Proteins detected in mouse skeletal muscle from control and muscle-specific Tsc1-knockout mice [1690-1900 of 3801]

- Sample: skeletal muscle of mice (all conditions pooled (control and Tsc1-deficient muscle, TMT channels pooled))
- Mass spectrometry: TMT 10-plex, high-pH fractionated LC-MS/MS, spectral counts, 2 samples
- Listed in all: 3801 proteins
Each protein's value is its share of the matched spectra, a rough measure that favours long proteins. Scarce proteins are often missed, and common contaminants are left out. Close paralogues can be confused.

Translation initiation factor eIF2B subunit beta (Eif2b2) [Q99LD9]: 84 ppm; Proteasome activator complex subunit 2 (Psme2) [P97372]: 84 ppm; Methionine-R-sulfoxide reductase B2, mitochondrial (Msrb2) [Q78J03]: 84 ppm; Actin-related protein 2/3 complex subunit 4 (Arpc4) [P59999]: 84 ppm; Lysosome membrane protein 2 (Scarb2) [O35114]: 84 ppm; Fatty acid-binding protein 5 (Fabp5) [Q05816]: 84 ppm; NADH dehydrogenase [ubiquinone] 1 alpha subcomplex subunit 11 (Ndufa11) [Q9D8B4]: 84 ppm; Glutathione peroxidase 3 (Gpx3) [P46412]: 84 ppm; Sorting nexin-3 (Snx3) [O70492]: 84 ppm; Tubulin beta-6 chain (Tubb6) [Q922F4]: 84 ppm; DNA topoisomerase 2-beta (Top2b) [Q64511]: 84 ppm; Proteasomal ubiquitin receptor ADRM1 (Adrm1) [Q9JKV1]: 84 ppm; Cytosolic 5'-nucleotidase 1A (Nt5c1a) [A3KFX0]: 84 ppm.
Peptidyl-prolyl cis-trans isomerase FKBP5 (Fkbp5) [Q64378]: 84 ppm; Peroxisomal biogenesis factor 19 (Pex19) [Q8VCI5]: 84 ppm; Mitochondrial import inner membrane translocase subunit Tim9 (Timm9) [Q9WV98]: 84 ppm; Histone H1.4 (H1-4) [P43274]: 84 ppm; Parathymosin (Ptms) [Q9D0J8]: 84 ppm; NEDD8 ultimate buster 1 (Nub1) [P54729]: 84 ppm; Ubiquitin-like protein 4A (Ubl4a) [P21126]: 84 ppm; DNA repair nuclease/redox regulator APEX1 (Apex1) [P28352]: 84 ppm; Histone-binding protein RBBP7 (Rbbp7) [Q60973]: 84 ppm; Peptidyl-prolyl cis-trans isomerase NIMA-interacting 1 (Pin1) [Q9QUR7]: 84 ppm; BolA-like protein 1 (Bola1) [Q9D8S9]: 84 ppm; Dual E2 ubiquitin-conjugating enzyme/E3 ubiquitin-protein ligase BIRC6 (Birc6) [O88738]: 84 ppm; Farnesyl pyrophosphate synthase (Fdps) [Q920E5]: 84 ppm.
CDGSH iron-sulfur domain-containing protein 2 (Cisd2) [Q9CQB5]: 84 ppm; CLIP-associating protein 2 (Clasp2) [Q8BRT1]: 84 ppm; Methionine aminopeptidase 1 (Metap1) [Q8BP48]: 84 ppm; Fatty acid CoA ligase Acsl3 (Acsl3) [Q9CZW4]: 84 ppm; UDP-N-acetylglucosamine--peptide N-acetylglucosaminyltransferase 110 kDa subunit (Ogt) [Q8CGY8]: 84 ppm; 182 kDa tankyrase-1-binding protein (Tnks1bp1) [P58871]: 84 ppm; Protein phosphatase PTC7 homolog (Pptc7) [Q6NVE9]: 83 ppm; Kinesin-like protein KIF1C (Kif1c) [O35071]: 83 ppm; Ras-interacting protein 1 (Rasip1) [Q3U0S6]: 83 ppm; Transmembrane protein 43 (Tmem43) [Q9DBS1]: 83 ppm; Enhancer of mRNA-decapping protein 4 (Edc4) [Q3UJB9]: 83 ppm; Microtubule-associated protein RP/EB family member 1 (Mapre1) [Q61166]: 83 ppm; Ester hydrolase C11orf54 homolog (Q91V76): 83 ppm.
RNA-binding protein FUS (Fus) [P56959]: 83 ppm; Heat shock 70 kDa protein 12A (Hspa12a) [Q8K0U4]: 83 ppm; Cytosolic purine 5'-nucleotidase (Nt5c2) [Q3V1L4]: 83 ppm; SEC23-interacting protein (Sec23ip) [Q6NZC7]: 83 ppm; Structural maintenance of chromosomes protein 3 (Smc3) [Q9CW03]: 80 ppm; Pericentriolar material 1 protein (Pcm1) [Q9R0L6]: 80 ppm; Small ribosomal subunit protein mS35 (Mrps35) [Q8BJZ4]: 80 ppm; Heat shock 70 kDa protein 12B (Hspa12b) [Q9CZJ2]: 80 ppm; Tropomodulin-3 (Tmod3) [Q9JHJ0]: 80 ppm; Putative RNA-binding protein Luc7-like 2 (Luc7l2) [Q7TNC4]: 80 ppm; Ras-related protein R-Ras2 (Rras2) [P62071]: 80 ppm; Alkaline phosphatase, tissue-nonspecific isozyme (Alpl) [P09242]: 80 ppm; Serine/threonine-protein kinase SBK2 (Sbk2) [P0C5K1]: 80 ppm.
Retinol dehydrogenase 14 (Rdh14) [Q9ERI6]: 79 ppm; Large ribosomal subunit protein uL10m (Mrpl10) [Q3TBW2]: 79 ppm; Prostaglandin E synthase 3 (Ptges3) [Q9R0Q7]: 79 ppm; Dynactin subunit 4 (Dctn4) [Q8CBY8]: 79 ppm; Phosphopentomutase (Pgm2) [Q7TSV4]: 79 ppm; Small nuclear ribonucleoprotein Sm D2 (Snrpd2) [P62317]: 79 ppm; Apoptosis inhibitor 5 (Api5) [O35841]: 79 ppm; Mitochondrial import inner membrane translocase subunit Tim8 A (Timm8a1) [Q9WVA2]: 79 ppm; Tumor protein D54 (Tpd52l2) [Q9CYZ2]: 79 ppm; Polyribonucleotide nucleotidyltransferase 1, mitochondrial (Pnpt1) [Q8K1R3]: 79 ppm; Myosin regulatory light chain 10 (Myl10) [Q62082]: 79 ppm; Exocyst complex component 8 (Exoc8) [Q6PGF7]: 79 ppm; Rho guanine nucleotide exchange factor 7 (Arhgef7) [Q9ES28]: 79 ppm.
Threonine--tRNA ligase, mitochondrial (Tars2) [Q3UQ84]: 79 ppm; Large ribosomal subunit protein mL53 (Mrpl53) [Q9D1H8]: 79 ppm; Prostamide/prostaglandin F synthase (Prxl2b) [Q9DB60]: 79 ppm; 4'-phosphopantetheine phosphatase (Pank4) [Q80YV4]: 79 ppm; Cytochrome c oxidase assembly factor 7 (Coa7) [Q921H9]: 79 ppm; Protein phosphatase methylesterase 1 (Ppme1) [Q8BVQ5]: 79 ppm; 2',3'-cyclic-nucleotide 3'-phosphodiesterase (Cnp) [P16330]: 79 ppm; Apoptotic chromatin condensation inducer in the nucleus (Acin1) [Q9JIX8]: 79 ppm; Mitochondrial disaggregase (Clpb) [Q60649]: 79 ppm; Signal transducer and activator of transcription 3 (Stat3) [P42227]: 79 ppm; Lon protease homolog 2, peroxisomal (Lonp2) [Q9DBN5]: 79 ppm; Clathrin light chain A (Clta) [O08585]: 79 ppm; Drebrin-like protein (Dbnl) [Q62418]: 79 ppm.
Ran GTPase-activating protein 1 (Rangap1) [P46061]: 79 ppm; Disabled homolog 2 (Dab2) [P98078]: 79 ppm; NAD(P)H dehydrogenase [quinone] 1 (Nqo1) [Q64669]: 79 ppm; Damage-control phosphatase ARMT1 (Armt1) [A6H630]: 79 ppm; MOB-like protein phocein (Mob4) [Q6PEB6]: 79 ppm; Thioredoxin domain-containing protein 17 (Txndc17) [Q9CQM5]: 79 ppm; Aquaporin-1 (Aqp1) [Q02013]: 79 ppm; Voltage-gated monoatomic cation channel TMEM109 (Tmem109) [Q3UBX0]: 79 ppm; Transmembrane emp24 domain-containing protein 9 (Tmed9) [Q99KF1]: 79 ppm; ATP-dependent RNA helicase DDX3X (Ddx3x) [Q62167]: 79 ppm; Protein S100-A10 (S100a10) [P08207]: 79 ppm; Small ribosomal subunit protein eS26 (Rps26) [P62855]: 79 ppm; Utrophin (Utrn) [E9Q6R7]: 79 ppm.
Complement C4-B (C4b) [P01029]: 79 ppm; Flavin-containing monooxygenase 1 (Fmo1) [P50285]: 79 ppm; YTH domain-containing family protein 3 (Ythdf3) [Q8BYK6]: 79 ppm; Rho GDP-dissociation inhibitor 2 (Arhgdib) [Q61599]: 79 ppm; Eukaryotic translation initiation factor 3 subunit K (Eif3k) [Q9DBZ5]: 79 ppm; Eukaryotic translation initiation factor 4 gamma 3 (Eif4g3) [Q80XI3]: 79 ppm; COP9 signalosome complex subunit 5 (Cops5) [O35864]: 79 ppm; Actin-related protein 2/3 complex subunit 1A (Arpc1a) [Q9R0Q6]: 79 ppm; Coronin-1C (Coro1c) [Q9WUM4]: 79 ppm; H-2 class I histocompatibility antigen, D-B alpha chain (H2-D1) [P01899]: 79 ppm; Large ribosomal subunit protein uL4m (Mrpl4) [Q9DCU6]: 79 ppm; Immunoglobulin heavy constant mu (Ighm) [P01872]: 75 ppm; Putative hydrolase DDAH2 (Ddah2) [Q99LD8]: 75 ppm.
Barrier-to-autointegration factor (Banf1) [O54962]: 75 ppm; 5'-AMP-activated protein kinase catalytic subunit alpha-2 (Prkaa2) [Q8BRK8]: 75 ppm; Palmdelphin (Palmd) [Q9JHU2]: 75 ppm; Eukaryotic translation initiation factor 1A, X-chromosomal (Eif1ax) [Q8BMJ3]: 75 ppm; SH3 domain-binding glutamic acid-rich-like protein 3 (Sh3bgrl3) [Q91VW3]: 75 ppm; AarF domain-containing protein kinase 1 (Adck1) [Q9D0L4]: 75 ppm; Ras-related protein Rab-21 (Rab21) [P35282]: 75 ppm; Kinesin light chain 1 (Klc1) [O88447]: 75 ppm; Calponin-3 (Cnn3) [Q9DAW9]: 75 ppm; Methionine-R-sulfoxide reductase B3, mitochondrial (Msrb3) [Q8BU85]: 75 ppm; Large ribosomal subunit protein uL13m (Mrpl13) [Q9D1P0]: 75 ppm; Large ribosomal subunit protein mL55 (Mrpl55) [Q9CZ83]: 75 ppm; Proline dehydrogenase 1, mitochondrial (Prodh) [Q9WU79]: 75 ppm.
Protein farnesyltransferase/geranylgeranyltransferase type-1 subunit alpha (Fnta) [Q61239]: 75 ppm; Serine/arginine-rich splicing factor 6 (Srsf6) [Q3TWW8]: 75 ppm; Actin-like protein 6A (Actl6a) [Q9Z2N8]: 75 ppm; m-AAA protease-interacting protein 1, mitochondrial (Maip1) [Q8BHE8]: 75 ppm; Glutaredoxin-1 (Glrx) [Q9QUH0]: 75 ppm; OTU domain-containing protein 4 (Otud4) [B2RRE7]: 75 ppm; Vinexin (Sorbs3) [Q9R1Z8]: 75 ppm; Electrogenic aspartate/glutamate antiporter SLC25A13, mitochondrial (Slc25a13) [Q9QXX4]: 75 ppm; Protein pelota homolog (Pelo) [Q80X73]: 75 ppm; Prefoldin subunit 6 (Pfdn6) [Q03958]: 75 ppm; Serine/arginine-rich splicing factor 2 (Srsf2) [Q62093]: 75 ppm; Phosducin-like protein 3 (Pdcl3) [Q8BVF2]: 75 ppm; DDB1- and CUL4-associated factor 6 (Dcaf6) [Q9DC22]: 75 ppm.
Acyl-protein thioesterase 2 (Lypla2) [Q9WTL7]: 75 ppm; Smoothelin (Smtn) [Q921U8]: 75 ppm; Acylglycerol kinase, mitochondrial (Agk) [Q9ESW4]: 75 ppm; High mobility group protein B2 (Hmgb2) [P30681]: 75 ppm; Vacuolar protein sorting-associated protein 4A (Vps4a) [Q8VEJ9]: 75 ppm; Protein FAM210A (Fam210a) [Q8BGY7]: 74 ppm; Probable arginine--tRNA ligase, mitochondrial (Rars2) [Q3U186]: 74 ppm; Collagen, type XXII, alpha 1 (Col22a1) [E9Q7P1]: 74 ppm; Triokinase/FMN cyclase (Tkfc) [Q8VC30]: 74 ppm; ATP-dependent RNA helicase SUPV3L1, mitochondrial (Supv3l1) [Q80YD1]: 74 ppm; U1 small nuclear ribonucleoprotein 70 kDa (Snrnp70) [Q62376]: 74 ppm; Deoxyribonuclease TATDN1 (Tatdn1) [Q6P8M1]: 74 ppm; Mitochondrial import inner membrane translocase subunit TIM16 (Pam16) [Q9CQV1]: 74 ppm.
Synaptojanin-2-binding protein (Synj2bp) [Q9D6K5]: 74 ppm; Interleukin enhancer-binding factor 2 (Ilf2) [Q9CXY6]: 74 ppm; ATP synthase subunit s, mitochondrial (Dmac2l) [Q9CRA7]: 74 ppm; Aldehyde dehydrogenase X, mitochondrial (Aldh1b1) [Q9CZS1]: 74 ppm; Ubiquinone biosynthesis protein COQ4 homolog, mitochondrial (Coq4) [Q8BGB8]: 74 ppm; Immunity-related GTPase family Q protein (Irgq) [Q8VIM9]: 74 ppm; Transcription elongation factor, mitochondrial (Tefm) [Q5SSK3]: 74 ppm; Transmembrane 9 superfamily member 2 (Tm9sf2) [P58021]: 74 ppm; KH domain-containing RNA-binding protein QKI (Qki) [Q9QYS9]: 74 ppm; N-alpha-acetyltransferase 50 (Naa50) [Q6PGB6]: 74 ppm; Heterogeneous nuclear ribonucleoprotein F (Hnrnpf) [Q9Z2X1]: 74 ppm; Large ribosomal subunit protein uL15m (Mrpl15) [Q9CPR5]: 74 ppm; Thymosin beta-4 (Tmsb4x) [P20065]: 74 ppm.
Serine hydroxymethyltransferase, mitochondrial (Shmt2) [Q9CZN7]: 74 ppm; Histone H2A type 1-F (Hist1h2af) [Q8CGP5]: 74 ppm; N-alpha-acetyltransferase 25, NatB auxiliary subunit (Naa25) [Q8BWZ3]: 74 ppm; Charged multivesicular body protein 4b (Chmp4b) [Q9D8B3]: 74 ppm; DCN1-like protein 2 (Dcun1d2) [Q8BZJ7]: 74 ppm; Integrin alpha-6 (Itga6) [Q61739]: 74 ppm; Serine/threonine-protein kinase mTOR (Mtor) [Q9JLN9]: 74 ppm; Dolichyl-diphosphooligosaccharide--protein glycosyltransferase subunit STT3B (Stt3b) [Q3TDQ1]: 74 ppm; Large ribosomal subunit protein uL29 (Rpl35) [Q6ZWV7]: 74 ppm; Nucleosome assembly protein 1-like 1 (Nap1l1) [P28656]: 74 ppm; E3 UFM1-protein ligase 1 (Ufl1) [Q8CCJ3]: 74 ppm; Glutathione peroxidase 1 (Gpx1) [P11352]: 74 ppm; Kinesin light chain 2 (Klc2) [O88448]: 74 ppm.
E3 SUMO-protein ligase RanBP2 (Ranbp2) [Q9ERU9]: 74 ppm; F-actin-capping protein subunit alpha-1 (Capza1) [P47753]: 70 ppm; CTP synthase 1 (Ctps1) [P70698]: 70 ppm; Ras-related protein Rab-3A (Rab3a) [P63011]: 70 ppm; Tyrosine--tRNA ligase, mitochondrial (Yars2) [Q8BYL4]: 70 ppm; V-type proton ATPase subunit F (Atp6v1f) [Q9D1K2]: 70 ppm; Mitochondrial import inner membrane translocase subunit Tim8 B (Timm8b) [P62077]: 70 ppm; Serine/threonine-protein kinase 24 (Stk24) [Q99KH8]: 70 ppm; Solute carrier family 2, facilitated glucose transporter member 4 (Slc2a4) [P14142]: 70 ppm; Copine-3 (Cpne3) [Q8BT60]: 70 ppm; m7GpppX diphosphatase (Dcps) [Q9DAR7]: 70 ppm; Lysyl oxidase homolog 1 (Loxl1) [P97873]: 70 ppm; Immunoglobulin kappa constant (Igkc) [P01837]: 70 ppm.
Glycogen phosphorylase, liver form (Pygl) [Q9ET01]: 70 ppm; RAC-alpha serine/threonine-protein kinase (Akt1) [P31750]: 70 ppm; S-methyl-5'-thioadenosine phosphorylase (Mtap) [Q9CQ65]: 70 ppm; Charged multivesicular body protein 5 (Chmp5) [Q9D7S9]: 70 ppm; Lysosome-associated membrane glycoprotein 1 (Lamp1) [P11438]: 70 ppm; Adapter Sh3bgrl (Sh3bgrl) [Q9JJU8]: 70 ppm; Large ribosomal subunit protein mL66 (Mrps18a) [Q99N85]: 70 ppm; OX-2 membrane glycoprotein (Cd200) [O54901]: 70 ppm; Small ribosomal subunit protein eS21 (Rps21) [Q9CQR2]: 70 ppm; CD151 antigen (Cd151) [O35566]: 70 ppm; Histidine--tRNA ligase, mitochondrial (Hars2) [Q99KK9]: 70 ppm; Cytochrome c oxidase subunit 7A2-like, mitochondrial (Cox7a2l) [Q61387]: 70 ppm; E3 ubiquitin-protein ligase ARIH1 (Arih1) [Q9Z1K5]: 70 ppm.
Lysophosphatidic acid phosphatase type 6 (Acp6) [Q8BP40]: 70 ppm; Nuclear receptor-binding protein (Nrbp1) [Q99J45]: 70 ppm; Prolyl 4-hydroxylase subunit alpha-1 (P4ha1) [Q60715]: 70 ppm; Required for excision 1-B domain-containing protein (Rex1bd) [Q9CYZ6]: 70 ppm; Translation initiation factor eIF2B subunit epsilon (Eif2b5) [Q8CHW4]: 70 ppm; Pyridoxal-dependent decarboxylase domain-containing protein 1 (Pdxdc1) [Q99K01]: 70 ppm; Oxysterol-binding protein-related protein 1 (Osbpl1a) [Q91XL9]: 70 ppm; Long-chain-fatty-acid--CoA ligase 6 (Acsl6) [Q91WC3]: 70 ppm; Endothelial differentiation-related factor 1 (Edf1) [Q9JMG1]: 70 ppm; Rab3 GTPase-activating protein non-catalytic subunit (Rab3gap2) [Q8BMG7]: 70 ppm; Protein fem-1 homolog A-A (Fem1aa) [Q9Z2G1]: 70 ppm; Protein FAM136A (Fam136a) [Q9CR98]: 70 ppm; Alpha-mannosidase 2C1 (Man2c1) [Q91W89]: 70 ppm.
CCA tRNA nucleotidyltransferase 1, mitochondrial (Trnt1) [Q8K1J6]: 70 ppm; rRNA 2'-O-methyltransferase fibrillarin (Fbl) [P35550]: 70 ppm; Trimeric intracellular cation channel type B (Tmem38b) [Q9DAV9]: 70 ppm.